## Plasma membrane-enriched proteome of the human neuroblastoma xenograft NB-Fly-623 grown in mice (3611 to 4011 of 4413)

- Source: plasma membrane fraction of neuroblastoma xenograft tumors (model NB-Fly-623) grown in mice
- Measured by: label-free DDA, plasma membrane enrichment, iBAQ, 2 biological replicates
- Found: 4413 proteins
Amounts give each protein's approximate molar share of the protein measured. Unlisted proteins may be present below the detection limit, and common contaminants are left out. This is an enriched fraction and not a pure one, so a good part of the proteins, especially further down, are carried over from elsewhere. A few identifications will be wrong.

gene	accession	amount (ppm)
GDE1	Q9NZC3	3.2
CDKN1C	P49918	3.2
PWP2	Q15269	3.2
IGBP1	P78318	3.2
PRRC2C	Q9Y520	3.2
TMEM87B	Q96K49	3.2
GMPR2	Q9P2T1	3.2
SCYL1	Q96KG9	3.2
CTDNEP1	O95476	3.2
LRRC24	Q50LG9	3.2
GPR180	Q86V85	3.2
APOOL	Q6UXV4	3.2
CD2BP2	O95400	3.2
MACROD1	Q9BQ69	3.2
TBRG4	Q969Z0	3.2
TRIM65	Q6PJ69	3.2
MYO9B	Q13459	3.1
KAT7	O95251	3.1
ETNK1	Q9HBU6	3.1
USP39	Q53GS9	3.1
OSBPL3	Q9H4L5	3.1
SPR	P35270	3.1
SPART	Q8N0X7	3.1
RNF139	Q8WU17	3.1
STK4	Q13043	3.1
GPN3	Q9UHW5	3.1
SNRNP70	P08621	3.1
IL6ST	P40189	3.1
TANGO6	Q9C0B7	3.1
B4GAT1	O43505	3.1
HADH	Q16836	3.1
EHD2	Q9NZN4	3
AFG2A	Q8NB90	3
PSMD9	O00233	3
DACH1	Q9UI36	3
SCFD2	Q8WU76	3
DOCK7	Q96N67	3
CD248	Q9HCU0	3
PAWR	Q96IZ0	3
TRIO	O75962	3
PELP1	Q8IZL8	3
MYCBP2	O75592	3
GTPBP2	Q9BX10	3
PPIF	P30405	3
INPP5K	Q9BT40	3
MYBBP1A	Q9BQG0	3
CFB	P00751	3
GTPBP1	O00178	3
POLR3A	O14802	3
RBBP5	Q15291	3
MARCHF11	A6NNE9	3
DPP6	P42658	3
DHRS11	Q6UWP2	2.9
WIPI2	Q9Y4P8	2.9
ITCH	Q96J02	2.9
CLIP2	Q9UDT6	2.9
RRP1B	Q14684	2.9
CHST10	O43529	2.9
DVL2	O14641	2.9
SYNPO2	Q9UMS6	2.9
STRN3	Q13033	2.9
IFT27	Q9BW83	2.9
ARHGAP23	Q9P227	2.9
LARS2	Q15031	2.9
CDK17	Q00537	2.9
ASH2L	Q9UBL3	2.9
INPPL1	O15357	2.9
ACO1	P21399	2.9
PTPN9	P43378	2.9
FXR2	P51116	2.9
TOM1L2	Q6ZVM7	2.8
AGAP1	Q9UPQ3	2.8
RAVER1	Q8IY67	2.8
ANKS1A	Q92625	2.8
UGCG	Q16739	2.8
NLGN2	Q8NFZ4	2.8
PTK2	Q05397	2.8
KIF3A	Q9Y496	2.8
VPS53	Q5VIR6	2.8
CHST12	Q9NRB3	2.8
VASP	P50552	2.8
USP11	P51784	2.8
TNFRSF10C	O14798	2.8
NUP54	Q7Z3B4	2.8
MED23	Q9ULK4	2.8
AK2	P54819	2.8
MSTO1	Q9BUK6	2.8
LMCD1	Q9NZU5	2.7
IRF2BP2	Q7Z5L9	2.7
ADNP	Q9H2P0	2.7
NUP160	Q12769	2.7
RAD50	Q92878	2.7
PEPD	P12955	2.7
FBXW9	Q5XUX1	2.7
EIF2B4	Q9UI10	2.7
GALNT1	Q10472	2.7
EXTL3	O43909	2.7
TTI1	O43156	2.7
TBC1D24	Q9ULP9	2.7
CCND1	P24385	2.7
RRM1	P23921	2.7
U2SURP	O15042	2.7
ANAPC7	Q9UJX3	2.7
CPT1C	Q8TCG5	2.7
LARP7	Q4G0J3	2.7
KCNT2	Q6UVM3	2.7
NUP85	Q9BW27	2.7
ZWILCH	Q9H900	2.7
RB1	P06400	2.7
KIF5A	Q12840	2.6
NUDCD3	Q8IVD9	2.6
MRPL48	Q96GC5	2.6
POPDC1	Q8NE79	2.6
ATAD3B	Q5T9A4	2.6
DCAF1	Q9Y4B6	2.6
SAP30BP	Q9UHR5	2.6
MSI1	O43347	2.6
MBD3	O95983	2.6
VRK1	Q99986	2.5
NT5C3A	Q9H0P0	2.5
COQ8A	Q8NI60	2.5
YME1L1	Q96TA2	2.5
NCR3LG1	Q68D85	2.5
VSTM2A	Q8TAG5	2.5
FAM171A1	Q5VUB5	2.5
CD34	P28906	2.5
ITGB2	P05107	2.5
NOP14	P78316	2.5
EHHADH	Q08426	2.5
PTGR3	Q8N4Q0	2.5
SKIC2	Q15477	2.5
DIPK1B	Q5VUD6	2.5
LRCH4	O75427	2.5
GBE1	Q04446	2.5
CASD1	Q96PB1	2.5
PIGO	Q8TEQ8	2.5
PLPP3	O14495	2.5
CALCOCO1	Q9P1Z2	2.5
PLXNA4	Q9HCM2	2.5
MRPS30	Q9NP92	2.5
MRPS9	P82933	2.5
HK2	P52789	2.5
SCAF4	O95104	2.5
FGFR1OP2	Q9NVK5	2.5
IFT56	A0AVF1	2.5
SKIC3	Q6PGP7	2.5
CPLX1	O14810	2.5
MIA2	Q96PC5	2.4
ORC4	O43929	2.4
SFXN4	Q6P4A7	2.4
PSMG1	O95456	2.4
RANBP9	Q96S59	2.4
DCXR	Q7Z4W1	2.4
GOLGA2	Q08379	2.4
GADD45GIP1	Q8TAE8	2.4
RANBP2	P49792	2.4
EDF1	O60869	2.4
DOCK11	Q5JSL3	2.4
LRP6	O75581	2.4
SUN1	O94901	2.4
ADPRS	Q9NX46	2.4
APEH	P13798	2.4
SNRPN/SNRPB	P63162	2.4
TLN2	Q9Y4G6	2.4
DYRK1A/DYRK1B	Q13627	2.4
GNA12	Q03113	2.4
HSPA1L	P34931	2.4
PHAX	Q9H814	2.4
SRRT	Q9BXP5	2.4
TOX4	O94842	2.4
DHX36	Q9H2U1	2.3
EIF4G3	O43432	2.3
ABHD10	Q9NUJ1	2.3
ITGA3	P26006	2.3
ACY1	Q03154	2.3
SEMA4B	Q9NPR2	2.3
ENDOD1	O94919	2.3
PANK4	Q9NVE7	2.3
CDK9	P50750	2.3
MAT2B	Q9NZL9	2.3
UNC5A	Q6ZN44	2.3
HAUS8	Q9BT25	2.3
CABLES1	Q8TDN4	2.3
TRAM1	Q15629	2.3
SNX13	Q9Y5W8	2.3
RELN	P78509	2.3
HERC2	O95714	2.3
PCDHGB1	Q9Y5G3	2.3
IFIT5	Q13325	2.3
TMEM129	A0AVI4	2.3
PRMT3	O60678	2.3
DMD	P11532	2.3
LLGL1	Q15334	2.3
CNOT11	Q9UKZ1	2.3
MRPL38	Q96DV4	2.2
TYMS	P04818	2.2
GCDH	Q92947	2.2
ECHDC1	Q9NTX5	2.2
ATP11B	Q9Y2G3	2.2
DLL1	O00548	2.2
MRTO4	Q9UKD2	2.2
WDR41	Q9HAD4	2.2
GIGYF2	Q6Y7W6	2.2
ASPHD1	Q5U4P2	2.2
SUPT5H	O00267	2.2
SLC38A10	Q9HBR0	2.2
CHN1	P15882	2.2
SYMPK	Q92797	2.2
TMEM209	Q96SK2	2.2
TAB1	Q15750	2.2
TELO2	Q9Y4R8	2.2
CNOT10	Q9H9A5	2.2
GTF3C3	Q9Y5Q9	2.2
MRPS5	P82675	2.2
MAP3K12	Q12852	2.2
SYT5	O00445	2.2
SLC25A20	O43772	2.2
ADCY7	P51828	2.2
CAPN7	Q9Y6W3	2.2
NUP37	Q8NFH4	2.2
JAG2	Q9Y219	2.1
OSGEP	Q9NPF4	2.1
RAB11FIP2	Q7L804	2.1
SLC35C1	Q96A29	2.1
MAP2K4	P45985	2.1
ATRN	O75882	2.1
GSS	P48637	2.1
POM121C	A8CG34	2.1
CCDC90B	Q9GZT6	2.1
MYO19	Q96H55	2.1
GJA1	P17302	2.1
CDK2	P24941	2.1
HIRIP3	Q9BW71	2.1
MACF1	Q9UPN3	2.1
PACSIN2	Q9UNF0	2.1
ALDH18A1	P54886	2.1
PALLD	Q8WX93	2.1
DYM	Q7RTS9	2.1
PAK4	O96013	2.1
ST3GAL4	Q11206	2.1
THBS3	P49746	2.1
TRAPPC5	Q8IUR0	2.1
ATG16L1	Q676U5	2.1
SART1	O43290	2.1
RAPGEF6	Q8TEU7	2.1
ISYNA1	Q9NPH2	2
SMARCD2	Q92925	2
MAIP1	Q8WWC4	2
RPS6KA6	Q9UK32	2
RBM28	Q9NW13	2
PEX13	Q92968	2
AACS	Q86V21	2
SPECC1	Q5M775	2
TSPYL4	Q9UJ04	2
RECK	O95980	2
MTMR1	Q13613	2
HERPUD1	Q15011	2
SHPK	Q9UHJ6	2
TRIM3	O75382	2
SLK	Q9H2G2	2
MAN2A1	Q16706	2
TIAM1	Q13009	2
PCDHB7	Q9Y5E2	2
IDE	P14735	2
MCF2L	O15068	2
MAP3K3	Q99759	1.9
MPP2	Q14168	1.9
PAPSS1	O43252	1.9
NUP188	Q5SRE5	1.9
EVI5L	Q96CN4	1.9
CACNB3	P54284	1.9
SHMT1	P34896	1.9
STK38	Q15208	1.9
FAF1	Q9UNN5	1.9
PLOD2	O00469	1.9
GRK2	P25098	1.9
NME7	Q9Y5B8	1.9
NUP98	P52948	1.9
VPS52	Q8N1B4	1.9
PI4K2B	Q8TCG2	1.9
DAB2IP	Q5VWQ8	1.9
EPM2AIP1	Q7L775	1.9
CUTC	Q9NTM9	1.9
RPAP1	Q9BWH6	1.9
C5orf22	Q49AR2	1.9
ATCAY	Q86WG3	1.9
MACO1	Q8N5G2	1.9
ABCC5	O15440	1.9
LTA4H	P09960	1.9
MARK2	Q7KZI7	1.9
SENP3	Q9H4L4	1.9
GALNT6	Q8NCL4	1.9
PDZD8	Q8NEN9	1.9
NUB1	Q9Y5A7	1.8
GNL3	Q9BVP2	1.8
TEX2	Q8IWB9	1.8
ITSN1	Q15811	1.8
ST3GAL6	Q9Y274	1.8
POLG2	Q9UHN1	1.8
SMARCA4	P51532	1.8
LONP2	Q86WA8	1.8
NOMO1	Q15155	1.8
GALNS	P34059	1.8
HBS1L	Q9Y450	1.8
TRUB1	Q8WWH5	1.8
WDR7	Q9Y4E6	1.8
ROCK1	Q13464	1.8
NOB1	Q9ULX3	1.8
TCEAL2	Q9H3H9	1.8
KLHL42	Q9P2K6	1.8
SEMA4G	Q9NTN9	1.8
TRIM26	Q12899	1.8
TGFBRAP1	Q8WUH2	1.8
PEX1	O43933	1.8
PIK3R1	P27986	1.8
EFCAB14	O75071	1.8
CAMSAP1	Q5T5Y3	1.8
SRPK1	Q96SB4	1.7
MAPK14	Q16539	1.7
PAK1IP1	Q9NWT1	1.7
VLDLR	P98155	1.7
GGA3	Q9NZ52	1.7
ACADVL	P49748	1.7
SLC2A6	Q9UGQ3	1.7
MDGA1	Q8NFP4	1.7
RNF20	Q5VTR2	1.7
POLN	Q7Z5Q5	1.7
TOP2B	Q02880	1.7
MTR	Q99707	1.7
PMPCB	O75439	1.7
HYCC1	Q9BYI3	1.7
ARAF	P10398	1.7
NAA25	Q14CX7	1.7
ABCF3	Q9NUQ8	1.7
MRE11	P49959	1.7
BAIAP2	Q9UQB8	1.7
CHMP7	Q8WUX9	1.7
MTA1	Q13330	1.7
OXCT1	P55809	1.7
CLPB	Q9H078	1.7
RADIL	Q96JH8	1.7
INPP4A	Q96PE3	1.7
TP53BP1	Q12888	1.7
RELCH	Q9P260	1.7
DPYD	Q12882	1.7
EIF2B2	P49770	1.7
AKAP8	O43823	1.7
GBA2	Q9HCG7	1.7
PDZD4	Q76G19	1.7
WDR45B	Q5MNZ6	1.7
CDK16	Q00536	1.7
TEK	Q02763	1.6
GOLGA3	Q08378	1.6
DNAJC8	O75937	1.6
PCDHB5	Q9Y5E4	1.6
TBCEL	Q5QJ74	1.6
SWAP70	Q9UH65	1.6
MORF4L2	Q15014	1.6
POLR1A	O95602	1.6
PDE3B	Q13370	1.6
TCERG1	O14776	1.6
AEBP1	Q8IUX7	1.6
BRAT1	Q6PJG6	1.6
USP20	Q9Y2K6	1.6
HECTD4	Q9Y4D8	1.6
GRSF1	Q12849	1.6
GCLC	P48506	1.6
RACGAP1	Q9H0H5	1.6
HECTD1	Q9ULT8	1.6
TTC28	Q96AY4	1.6
CLSTN1	O94985	1.6
SUCO	Q9UBS9	1.6
TCAF1	Q9Y4C2	1.6
CC2D1A	Q6P1N0	1.6
INTS2	Q9H0H0	1.6
ARFGAP2	Q8N6H7	1.5
ADCY3	O60266	1.5
TMEM131	Q92545	1.5
LGMN	Q99538	1.5
SMC6	Q96SB8	1.5
FMN2	Q9NZ56	1.5
TPCN1	Q9ULQ1	1.5
GTF3C5	Q9Y5Q8	1.5
ABCA2	Q9BZC7	1.5
GTF2E1	P29083	1.5
C1GALT1	Q9NS00	1.5
SETD3	Q86TU7	1.5
STAB1	Q9NY15	1.5
TRIM16/TRIM16L	O95361	1.5
ITGA5	P08648	1.5
TAOK3	Q9H2K8	1.5
RGS12	O14924	1.5
KNTC1	P50748	1.5
SPG7	Q9UQ90	1.5
TXLNA	P40222	1.5
LACTB2	Q53H82	1.5
TSR1	Q2NL82	1.5
PMPCA	Q10713	1.5
MAP2K7	O14733	1.5
ENTPD6	O75354	1.5
KIF3B	O15066	1.5